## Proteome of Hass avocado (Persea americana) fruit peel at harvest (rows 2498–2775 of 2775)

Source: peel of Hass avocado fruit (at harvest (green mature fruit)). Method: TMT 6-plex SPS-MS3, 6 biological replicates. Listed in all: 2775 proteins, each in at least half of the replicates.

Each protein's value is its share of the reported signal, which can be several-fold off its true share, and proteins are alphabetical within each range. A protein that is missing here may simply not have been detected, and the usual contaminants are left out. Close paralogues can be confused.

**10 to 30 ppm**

| gene or accession | protein |
| --- | --- |
| PaChr10g04158-t1_4158 | swissprot: Sugar transporter ERD6-like 16 |
| PaChr10g04333-t1_4333 | swissprot: E3 ubiquitin-protein ligase KEG |
| PaChr10g04520-t1_4520 | swissprot: Uncharacterized protein At2g39795, mitochondrial |
| PaChr10g04597-t1_4597 | swissprot: Mitogen-activated protein kinase 9 |
| PaChr10g04703-t1_4703 | swissprot: LanC-like protein GCR2 |
| PaChr10g04826-t1_4826 | uncharacterized protein LOC108473466 |
| PaChr10g04940-t1_4940 | swissprot: Vacuolar protein sorting-associated protein 51 homolog |
| PaChr10g05106-t1_5106 | swissprot: 2-oxoglutarate-dependent dioxygenase DAO |
| PaChr11g05195-t1_5195 | swissprot: Ninja-family protein mc410 |
| PaChr11g05434-t1_5434 | swissprot: DEAD-box ATP-dependent RNA helicase 6 |
| PaChr11g05802-t1_5802 | swissprot: Synaptotagmin-2 |
| PaChr11g05965-t1_5965 | swissprot: 7-deoxyloganetin glucosyltransferase |
| PaChr11g06037-t1_6037 | swissprot: GLABRA2 expression modulator |
| PaChr11g06065-t1_6065 | swissprot: AP-4 complex subunit mu |
| PaChr11g06114-t1_6114 | swissprot: 2-hydroxyisoflavanone dehydratase |
| PaChr11g06266-t1_6266 | swissprot: MDIS1-interacting receptor like kinase 2 |
| PaChr12g06898-t1_6898 | swissprot: Spliceosome-associated protein 130 B |
| PaChr12g07270-t1_7270 | swissprot: ATP-dependent (S)-NAD(P)H-hydrate dehydratase |
| PaChr12g07332-t1_7332 | uncharacterized protein LOC108489494 |
| PaChr12g07609-t1_7609 | swissprot: Probable protein phosphatase 2C 76 |
| PaChr12g07641-t1_7641 | swissprot: Protein TRIGALACTOSYLDIACYLGLYCEROL 2, chloroplastic |
| PaChr12g07781-t1_7781 | swissprot: Dol-P-Man:Man(6)GlcNAc(2)-PP-Dol alpha-1,2-mannosyltransferase |
| PaChr12g07819-t1_7819 | uncharacterized protein LOC107478097 |
| PaChr12g08016-t1_8016 | swissprot: Protein SRG1 |
| PaChr12g08094-t1_8094 | swissprot: Chitinase-like protein 1 |
| PaChr1g00001-t1_1 | swissprot: Nuclear pore complex protein NUP98A |
| PaChr1g00045-t1_45 | uncharacterized protein LOC112323909 |
| PaChr1g00087-t1_87 | swissprot: Probable inactive receptor kinase At5g10020 |
| PaChr1g00139-t1_139 | uncharacterized protein LOC129902682 |
| PaChr1g00290-t1_290 | swissprot: Histidine--tRNA ligase, cytoplasmic |
| PaChr1g00462-t1_462 | swissprot: SNF1-related protein kinase regulatory subunit gamma-1-like |
| PaChr1g00513-t1_513 | swissprot: BAG family molecular chaperone regulator 4 |
| PaChr1g00558-t1_558 | swissprot: Uncharacterized protein At5g01610 |
| PaChr1g00568-t1_568 | swissprot: Sorting nexin 2A |
| PaChr1g00649-t1_649 | swissprot: Uroporphyrinogen decarboxylase, chloroplastic |
| PaChr1g00907-t1_907 | swissprot: Eukaryotic translation initiation factor 4B3 |
| PaChr1g00932-t1_932 | swissprot: Protein FREE1 |
| PaChr1g00935-t1_935 | uncharacterized protein LOC108465018 |
| PaChr1g01418-t1_1418 | swissprot: Geranylgeranyl diphosphate reductase, chloroplastic |
| PaChr1g01490-t1_1490 | swissprot: SNF1-related protein kinase regulatory subunit beta-1 |
| PaChr1g01516-t1_1516 | swissprot: Digalactosyldiacylglycerol synthase 2, chloroplastic |
| PaChr1g01664-t1_1664 | swissprot: Small ubiquitin-related modifier 2 |
| PaChr1g01693-t1_1693 | mercator4v5.0: threonylcarbamoyl-AMP synthase |
| PaChr1g01903-t1_1903 | uncharacterized protein LOC18104799 isoform X2 |
| PaChr1g02200-t1_2200 | swissprot: Pre-mRNA cleavage factor Im 25 kDa subunit 1 |
| PaChr1g02314-t1_2314 | swissprot: D-lactate dehydrogenase [cytochrome], mitochondrial |
| PaChr1g02452-t1_2452 | swissprot: Expansin-A8 |
| PaChr1g02461-t1_2461 | swissprot: NADH dehydrogenase [ubiquinone] 1 alpha subcomplex subunit 9, mitochondrial |
| PaChr1g02816-t1_2816 | swissprot: Plant UBX domain-containing protein 10 |
| PaChr1g02835-t1_2835 | uncharacterized protein LOC105802826 |
| PaChr1g03079-t1_3079 | swissprot: Protein TRIGALACTOSYLDIACYLGLYCEROL 4, chloroplastic |
| PaChr1g03447-t1_3447 | swissprot: Exocyst complex component SEC5A |
| PaChr1g03645-t1_3645 | swissprot: Clathrin interactor EPSIN 2 |
| PaChr1g03652-t1_3652 | swissprot: RNA-binding protein CP29B, chloroplastic |
| PaChr2g08410-t1_8410 | mercator4v5.0: acyl-CoA thioesterase *(ACH) & EC_3.1 hydrolase acting on ester bond |
| PaChr2g08512-t1_8512 | swissprot: Alkaline/neutral invertase CINV2 |
| PaChr2g08747-t1_8747 | swissprot: D-amino-acid transaminase, chloroplastic |
| PaChr2g09324-t1_9324 | swissprot: Internal alternative NAD(P)H-ubiquinone oxidoreductase A1, mitochondrial |
| PaChr2g09588-t1_9588 | swissprot: Glucan endo-1,3-beta-glucosidase 6 |
| PaChr2g09719-t1_9719 | swissprot: RuvB-like protein 1 |
| PaChr2g09752-t1_9752 | swissprot: TOM1-like protein 9 |
| PaChr2g09816-t1_9816 | swissprot: Protein phosphatase 1 regulatory inhibitor subunit PPP1R7 homolog |
| PaChr2g10198-t1_10198 | swissprot: DUF21 domain-containing protein At1g55930, chloroplastic |
| PaChr2g10519-t1_10519 | swissprot: Protein JOKA2 |
| PaChr2g10749-t1_10749 | swissprot: Delta(3,5)-Delta(2,4)-dienoyl-CoA isomerase, peroxisomal |
| PaChr2g10816-t1_10816 | mercator4v5.0: component *(Sec23) of Sec23/24 cargo adaptor subcomplex |
| PaChr2g11190-t1_11190 | swissprot: Probable inactive receptor kinase At1g48480 |
| PaChr2g11274-t1_11274 | swissprot: Annexin D5 |
| PaChr3g11626-t1_11626 | uncharacterized protein LOC129317122 isoform X1 |
| PaChr3g11694-t1_11694 | swissprot: Synaptotagmin-5 |
| PaChr3g12369-t1_12369 | swissprot: Trigger factor-like protein TIG, Chloroplastic |
| PaChr3g12508-t1_12508 | swissprot: 60S ribosomal protein L19-2 |
| PaChr3g12562-t1_12562 | swissprot: Respiratory burst oxidase homolog protein B |
| PaChr3g12867-t1_12867 | swissprot: Mitogen-activated protein kinase homolog MMK2 |
| PaChr3g13475-t1_13475 | uncharacterized protein LOC108484623 |
| PaChr3g13606-t1_13606 | swissprot: Primary amine oxidase 1 |
| PaChr3g13718-t1_13718 | swissprot: Clustered mitochondria protein |
| PaChr3g13811-t1_13811 | swissprot: Probable pectin methylesterase CGR2 |
| PaChr4g14376-t1_14376 | swissprot: Putative clathrin assembly protein At5g35200 |
| PaChr4g14941-t1_14941 | swissprot: Anamorsin homolog |
| PaChr4g15098-t1_15098 | swissprot: Putative methyltransferase At1g22800, mitochondrial |
| PaChr4g15148-t1_15148 | swissprot: Cullin-associated NEDD8-dissociated protein 1 |
| PaChr4g15195-t1_15195 | swissprot: Auxilin-related protein 1 |
| PaChr4g15204-t1_15204 | swissprot: Farnesylcysteine lyase |
| PaChr4g15291-t1_15291 | mercator4v5.0: component *(PININ) of RNA quality control Exon Junction complex |
| PaChr4g15295-t1_15295 | swissprot: Vacuolar protein sorting-associated protein 9A |
| PaChr4g15508-t1_15508 | swissprot: Inositol-3-phosphate synthase |
| PaChr4g15512-t1_15512 | swissprot: Protein CELLULOSE SYNTHASE INTERACTIVE 1 |
| PaChr5g15742-t1_15742 | uncharacterized protein LOC108335558 |
| PaChr5g15783-t1_15783 | swissprot: 3-hydroxyisobutyryl-CoA hydrolase-like protein 5 |
| PaChr5g15814-t1_15814 | swissprot: Phytochrome B |
| PaChr5g16278-t1_16278 | swissprot: Serine hydroxymethyltransferase 7 |
| PaChr5g16631-t1_16631 | swissprot: Organellar oligopeptidase A, chloroplastic/mitochondrial |
| PaChr5g16697-t1_16697 | mercator4v5.0: catalytic component *(NAA50) of NatE N-terminal acetylase complex |
| PaChr5g16714-t1_16714 | swissprot: MAR-binding filament-like protein 1-1 |
| PaChr5g17161-t1_17161 | swissprot: Transmembrane 9 superfamily member 10 |
| PaChr5g17227-t1_17227 | swissprot: 2-carboxy-D-arabinitol-1-phosphatase |
| PaChr5g17523-t1_17523 | swissprot: Dirigent protein 23 |
| PaChr5g17585-t1_17585 | swissprot: Methylcrotonoyl-CoA carboxylase subunit alpha, mitochondrial |
| PaChr5g17600-t1_17600 | swissprot: Ferredoxin C 1, chloroplastic |
| PaChr5g17879-t1_17879 | mercator4v5.0: component *(bL12m) of large mitoribosomal-subunit proteome |
| PaChr5g18006-t1_18006 | swissprot: Protein disulfide-isomerase 5-3 |
| PaChr5g18020-t1_18020 | uncharacterized protein LOC108480915 |
| PaChr5g18114-t1_18114 | swissprot: Uncharacterized TPR repeat-containing protein At1g05150 |
| PaChr5g18204-t1_18204 | swissprot: Actin-depolymerizing factor 1 |
| PaChr5g18209-t1_18209 | swissprot: Syntaxin-61 |
| PaChr6g18420-t1_18420 | swissprot: PLAT domain-containing protein 1 |
| PaChr6g18551-t1_18551 | swissprot: ATP-sulfurylase 3, chloroplastic |
| PaChr6g18587-t1_18587 | swissprot: Spermidine coumaroyl-CoA acyltransferase |
| PaChr6g18670-t1_18670 | swissprot: Importin subunit beta-1 |
| PaChr6g18685-t1_18685 | swissprot: Small heat shock protein, chloroplastic |
| PaChr6g18939-t1_18939 | swissprot: E3 ubiquitin-protein ligase At4g11680 |
| PaChr6g19362-t1_19362 | swissprot: Pterin-4-alpha-carbinolamine dehydratase 2, mitochondrial |
| PaChr6g19512-t1_19512 | uncharacterized protein LOC7464522 isoform X2 |
| PaChr6g19959-t1_19959 | swissprot: Dihydroneopterin aldolase 1 |
| PaChr6g19960-t1_19960 | swissprot: Diacylglycerol kinase 1 |
| PaChr6g20014-t1_20014 | uncharacterized protein LOC7470705 isoform X4 |
| PaChr7g20584-t1_20584 | swissprot: Leucine--tRNA ligase, cytoplasmic |
| PaChr7g20585-t1_20585 | swissprot: Leucine--tRNA ligase, cytoplasmic |
| PaChr7g20712-t1_20712 | swissprot: UDP-glucose:glycoprotein glucosyltransferase |
| PaChr7g20895-t1_20895 | swissprot: Dirigent protein 19 |
| PaChr7g21008-t1_21008 | swissprot: Sucrose-phosphatase 2 |
| PaChr7g21016-t1_21016 | swissprot: Protein WVD2-like 4 |
| PaChr7g21372-t1_21372 | swissprot: Protein TONNEAU 1a |
| PaChr8g21838-t1_21838 | swissprot: Probable glucan 1,3-alpha-glucosidase |
| PaChr8g21846-t1_21846 | swissprot: Phosphoacetylglucosamine mutase |
| PaChr8g21925-t1_21925 | swissprot: ABC transporter C family member 9 |
| PaChr8g21975-t1_21975 | swissprot: Calcineurin B-like protein 1 |
| PaChr8g22059-t1_22059 | swissprot: Peroxisomal acyl-coenzyme A oxidase 1 |
| PaChr8g22176-t1_22176 | swissprot: Putative transferase At4g12130, mitochondrial |
| PaChr8g22968-t1_22968 | swissprot: Protein-ribulosamine 3-kinase, chloroplastic |
| PaChr8g23062-t1_23062 | swissprot: 60S ribosomal protein L15 |
| PaChr8g23128-t1_23128 | swissprot: Novel plant SNARE 11 |
| PaChr8g23738-t1_23738 | swissprot: Molybdopterin biosynthesis protein CNX1 |
| PaChr9g23895-t1_23895 | swissprot: Calcium-dependent protein kinase 24 |
| PaChr9g23909-t1_23909 | swissprot: Cullin-1 |
| PaChr9g24025-t1_24025 | mercator4v5.0: BSD-type transcription factor |
| PaChr9g24365-t1_24365 | swissprot: COP9 signalosome complex subunit 6 |
| PaChr9g24455-t1_24455 | uncharacterized protein LOC129322980 |
| PaChr9g24524-t1_24524 | swissprot: Elongation factor Tu, plastid |
| PaChr9g24571-t1_24571 | uncharacterized protein LOC7481638 |
| PaChr9g24623-t1_24623 | swissprot: DUF21 domain-containing protein At4g14240 |
| PaChr9g24659-t1_24659 | swissprot: 50S ribosomal protein L1, chloroplastic |
| PaChr9g24923-t1_24923 | swissprot: Plastid division protein PDV2 |
| PaChr9g25047-t1_25047 | swissprot: Aspartyl protease AED3 |
| PaChr9g25073-t1_25073 | mercator4v5.0: assembly factor of NADH dehydrogenase complex *(NDUFAF2) |
| PaChr9g25301-t1_25301 | swissprot: Nuclear pore complex protein NUP155 |
| PaCtg0132g25694-t1_25694 | swissprot: DNA-directed RNA polymerases II, IV and V subunit 11 |
| PaCtg0242g26198-t1_26198 | uncharacterized protein LOC108474752 |
| PaCtg0291g26440-t1_26440 | swissprot: Bifunctional aspartokinase/homoserine dehydrogenase 1, chloroplastic |
| PaCtg0317g26652-t1_26652 | swissprot: Peptidyl-prolyl cis-trans isomerase FKBP19, chloroplastic |
| PaCtg0443g27310-t1_27310 | swissprot: Conserved oligomeric Golgi complex subunit 2 |
| PaCtg0495g27645-t1_27645 | swissprot: Homoserine kinase |
| PaCtg0555g28077-t1_28077 | swissprot: L-ascorbate oxidase homolog |
| PaCtg0560g28107-t1_28107 | swissprot: Small nuclear ribonucleoprotein SmD1b |
| PaCtg0618g28454-t1_28454 | swissprot: Calcium-transporting ATPase 4, endoplasmic reticulum-type |
| PaCtg0627g28518-t1_28518 | small heat shock proteinchloroplastic-like |
| PaCtg0629g28562-t1_28562 | swissprot: ABC transporter E family member 2 |
| PaCtg0649g28813-t1_28813 | protein SRC2 homolog |
| PaCtg0660g28918-t1_28918 | uncharacterized protein LOC111878030 |
| PaCtg0684g29104-t1_29104 | swissprot: Alpha-N-acetylglucosaminidase |
| PaCtg0713g29320-t1_29320 | uncharacterized protein LOC108323341 isoform X3 |
| PaCtg0737g29486-t1_29486 | swissprot: Caffeic acid 3-O-methyltransferase 1 |
| PaCtg0740g29515-t1_29515 | swissprot: Nuclear-pore anchor |
| PaCtg0776g29801-t1_29801 | swissprot: Peroxisomal fatty acid beta-oxidation multifunctional protein |
| PaCtg0815g30017-t1_30017 | swissprot: Trigger factor-like protein TIG, Chloroplastic |
| PaCtg0826g30075-t1_30075 | uncharacterized protein LOC111900880 |
| PaCtg0827g30090-t1_30090 | swissprot: Cinnamoyl-CoA reductase 1 |
| PaCtg1032g31279-t1_31279 | swissprot: Protein farnesyltransferase/geranylgeranyltransferase type-1 subunit alpha |
| PaCtg1085g31555-t1_31555 | swissprot: Probable acetyltransferase NATA1-like |
| PaCtg1103g31674-t1_31674 | swissprot: 50S ribosomal protein L17, chloroplastic |
| PaCtg1206g32305-t1_32305 | swissprot: Alcohol dehydrogenase |
| PaCtg1222g32383-t1_32383 | swissprot: DDRGK domain-containing protein 1 |
| PaCtg1234g32428-t1_32428 | eukaryotic translation initiation factor 4B2 |
| PaCtg1255g32565-t1_32565 | swissprot: SAL1 phosphatase |
| PaCtg1317g32920-t1_32920 | swissprot: SPX domain-containing protein 2 |
| PaCtg1502g33862-t1_33862 | swissprot: Molybdenum cofactor sulfurase |
| PaCtg1540g34043-t1_34043 | uncharacterized protein LOC126673901 isoform X1 |
| PaCtg1575g34242-t1_34242 | swissprot: Dynamin-related protein 3A |
| PaCtg1746g34978-t1_34978 | swissprot: Aspartate aminotransferase, mitochondrial |
| PaCtg1792g35174-t1_35174 | swissprot: Peroxidase 30 |
| PaCtg1817g35260-t1_35260 | swissprot: 50S ribosomal protein L1, chloroplastic |
| PaCtg1928g35628-t1_35628 | swissprot: Ribulose-phosphate 3-epimerase, cytoplasmic isoform |
| PaCtg2225g36737-t1_36737 | swissprot: Cysteine synthase, chloroplastic/chromoplastic |
| PaCtg2373g37142-t1_37142 | swissprot: Endochitinase 4 |
| PaCtg2524g37547-t1_37547 | swissprot: Tuliposide A-converting enzyme 1, chloroplastic |
| PaCtg2847g38327-t1_38327 | swissprot: Costars family protein |
| PaCtg3156g38980-t1_38980 | swissprot: Probable methyltransferase PMT2 |
| PaCtg3159g38989-t1_38989 | universal stress protein PHOS32 |
| PaCtg3194g39064-t1_39064 | swissprot: UDP-glycosyltransferase 91C1 |
| PaCtg3199g39079-t1_39079 | uncharacterized protein LOC129890208 |
| PaCtg3522g39739-t1_39739 | swissprot: Inactive glucose-6-phosphate 1-dehydrogenase 4, chloroplastic |
| PaCtg3988g40512-t1_40512 | swissprot: AUGMIN subunit 7 |
| PaCtg5920g42703-t1_42703 | swissprot: Serine carboxypeptidase-like 50 |

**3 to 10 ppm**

| gene or accession | protein name |
| --- | --- |
| PaChr10g04230-t1_4230 | swissprot: Probable aspartic proteinase GIP2 |
| PaChr11g05874-t1_5874 | swissprot: 15-cis-phytoene desaturase, chloroplastic/chromoplastic |
| PaChr11g05916-t1_5916 | swissprot: T-complex protein 1 subunit beta |
| PaChr11g06462-t1_6462 | swissprot: PsbP domain-containing protein 4, chloroplastic |
| PaChr12g07367-t1_7367 | acyl-coenzyme A thioesterase 2chloroplastic-like |
| PaChr1g00742-t1_742 | uncharacterized protein LOC129301949 isoform X1 |
| PaChr1g01232-t1_1232 | uncharacterized protein LOC108320199 isoform X1 |
| PaChr1g01512-t1_1512 | swissprot: ARF guanine-nucleotide exchange factor GNOM |
| PaChr1g01666-t1_1666 | swissprot: RPM1-interacting protein 4 |
| PaChr1g02802-t1_2802 | swissprot: Cell division protein FtsY homolog, chloroplastic |
| PaChr1g02895-t1_2895 | swissprot: Nascent polypeptide-associated complex subunit alpha-like protein 2 |
| PaChr2g08253-t1_8253 | swissprot: COP9 signalosome complex subunit 3 |
| PaChr2g08663-t1_8663 | uncharacterized LOC4338730 sativa Japonica |
| PaChr2g08898-t1_8898 | swissprot: ATP-dependent zinc metalloprotease FTSH 5, mitochondrial |
| PaChr2g10300-t1_10300 | swissprot: Pathogenesis-related protein 1B |
| PaChr2g10945-t1_10945 | swissprot: Splicing factor 3B subunit 6-like protein |
| PaChr2g11117-t1_11117 | swissprot: Putative clathrin assembly protein At2g01600 |
| PaChr3g12495-t1_12495 | swissprot: Protein TPR1 |
| PaChr3g12770-t1_12770 | swissprot: Pumilio homolog 1 |
| PaChr3g13754-t1_13754 | swissprot: Fatty acid amide hydrolase |
| PaChr4g14361-t1_14361 | swissprot: Translation initiation factor IF-2, chloroplastic |
| PaChr4g15135-t1_15135 | mercator4v5.0: component *(NOT11) of mRNA deadenylation CCR4-NOT complex |
| PaChr4g15217-t1_15217 | swissprot: Farnesylcysteine lyase |
| PaChr4g15278-t1_15278 | swissprot: 30S ribosomal protein S13, chloroplastic |
| PaChr5g15890-t1_15890 | swissprot: FKBP12-interacting protein of 37 kDa |
| PaChr5g16597-t1_16597 | swissprot: Salicylic acid-binding protein 2 |
| PaChr5g17020-t1_17020 | swissprot: Lachrymatory-factor synthase |
| PaChr5g17084-t1_17084 | swissprot: Mannosyl-oligosaccharide 1,2-alpha-mannosidase MNS1 |
| PaChr5g17171-t1_17171 | uncharacterized protein LOC105769510 |
| PaChr5g18154-t1_18154 | swissprot: Translocon-associated protein subunit alpha |
| PaChr6g18368-t1_18368 | mercator4v5.0: scaffold component *(NOT1) of mRNA deadenylation CCR4-NOT complex |
| PaChr6g18958-t1_18958 | swissprot: E3 ubiquitin-protein ligase BIG BROTHER |
| PaChr7g20056-t1_20056 | uncharacterized protein LOC126656320 |
| PaChr7g20146-t1_20146 | swissprot: Probable RNA-binding protein ARP1 |
| PaChr7g20920-t1_20920 | swissprot: Tubulin-folding cofactor B |
| PaChr7g21091-t1_21091 | mercator4v5.0: epoxide hydrolase *(EH) |
| PaChr7g21142-t1_21142 | swissprot: Phosphoenolpyruvate/phosphate translocator 2, chloroplastic |
| PaChr7g21378-t1_21378 | swissprot: Deaminated glutathione amidase, chloroplastic/cytosolic |
| PaChr7g21731-t1_21731 | swissprot: Serine/threonine-protein phosphatase PP1 |
| PaChr8g22251-t1_22251 | mercator4v5.0: GPI lipid remodeling hydrolase *(PGAP3) |
| PaChr8g23112-t1_23112 | uncharacterized protein LOC108463120 |
| PaChr8g23170-t1_23170 | uncharacterized protein LOC7493905 |
| PaChr8g23720-t1_23720 | swissprot: Phosphoglucan, water dikinase, chloroplastic |
| PaChr9g23838-t1_23838 | swissprot: PsbP domain-containing protein 1, chloroplastic |
| PaChr9g24852-t1_24852 | swissprot: Histidinol-phosphate aminotransferase, chloroplastic |
| PaChr9g25004-t1_25004 | swissprot: WD repeat-containing protein VIP3 |
| PaChr9g25113-t1_25113 | swissprot: Protein STRUBBELIG-RECEPTOR FAMILY 6 |
| PaCtg0165g25902-t1_25902 | swissprot: Acetolactate synthase 1, chloroplastic |
| PaCtg0564g28152-t1_28152 | swissprot: Eukaryotic translation initiation factor 4E-1 |
| PaCtg0673g29030-t1_29030 | uncharacterized protein LOC18104222 isoform X1 |
| PaCtg0770g29770-t1_29770 | uncharacterized protein LOC108454665 |
| PaCtg0977g30953-t1_30953 | swissprot: AAA-ATPase ASD, mitochondrial |
| PaCtg1350g33099-t1_33099 | swissprot: Actin-depolymerizing factor 1 |
| PaCtg1362g33175-t1_33175 | swissprot: PHD finger protein ALFIN-LIKE 1 |
| PaCtg1477g33754-t1_33754 | swissprot: NADPH:quinone oxidoreductase |
| PaCtg1643g34577-t1_34577 | swissprot: Integrin-linked protein kinase 1 |
| PaCtg1846g35370-t1_35370 | swissprot: Non-specific phospholipase C1 |
| PaCtg2065g36188-t1_36188 | swissprot: Isoeugenol synthase 1 |
| PaCtg2459g37386-t1_37386 | swissprot: UPF0426 protein At1g28150, chloroplastic |
| PaCtg2553g37615-t1_37615 | swissprot: Serine/threonine protein phosphatase 2A regulatory subunit B''beta |
| PaCtg3045g38724-t1_38724 | swissprot: DNA damage-binding protein 1 |
| PaCtg3343g39382-t1_39382 | swissprot: Mitochondrial fission 1 protein A |
| PaCtg3553g39791-t1_39791 | swissprot: UDP-glycosyltransferase 86A1 |
| PaCtg4380g41074-t1_41074 | uncharacterized protein LOC111910270 |
| PaCtg4585g41369-t1_41369 | swissprot: Golgi SNAP receptor complex member 1-2 |

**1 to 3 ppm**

| gene or accession | description |
| --- | --- |
| PaChr10g04839-t1_4839 | swissprot: 60S ribosomal protein L18-2 |
| PaChr11g05187-t1_5187 | swissprot: Histidine--tRNA ligase, chloroplastic/mitochondrial |
| PaChr1g00468-t1_468 | swissprot: SelT-like protein |
| PaChr2g09145-t1_9145 | swissprot: Folate synthesis bifunctional protein, mitochondrial |
| PaChr3g11671-t1_11671 | swissprot: Adenylate kinase 5, chloroplastic |
| PaChr3g11940-t1_11940 | mercator4v5.0: component *(SF3B1) of splicing factor 3B complex |
| PaChr4g14720-t1_14720 | swissprot: Endochitinase |
| PaChr5g16272-t1_16272 | swissprot: 1-(5-phosphoribosyl)-5-[(5-phosphoribosylamino)methylideneamino] imidazole-4-carboxamide isomerase, chloroplastic |
| PaChr5g17121-t1_17121 | uncharacterized protein LOC129294787 |
| PaChr8g23433-t1_23433 | swissprot: Mitogen-activated protein kinase kinase 6 |
| PaChr9g24509-t1_24509 | swissprot: Multiple organellar RNA editing factor 3, mitochondrial |
| PaCtg0151g25799-t1_25799 | swissprot: 17.9 kDa class II heat shock protein |
| PaCtg1455g33691-t1_33691 | swissprot: 3-isopropylmalate dehydratase small subunit 1 |
| PaCtg1997g35932-t1_35932 | swissprot: 33 kDa ribonucleoprotein, chloroplastic |

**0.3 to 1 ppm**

| id | protein |
| --- | --- |
| PaChr5g18230-t1_18230 | swissprot: U-box domain-containing protein 13 |
| PaCtg0148g25722-t1_25722 | uncharacterized protein LOC105801440 |
| PaCtg0719g29369-t1_29369 | mercator4v5.0: regulatory component *(DSS1/Sem1) of TREX-2 mRNP trafficking complex |
| PaCtg2264g36844-t1_36844 | swissprot: Succinate dehydrogenase subunit 7B, mitochondrial |
| PaCtg3652g39980-t1_39980 | swissprot: Farnesyl pyrophosphate synthase 1 |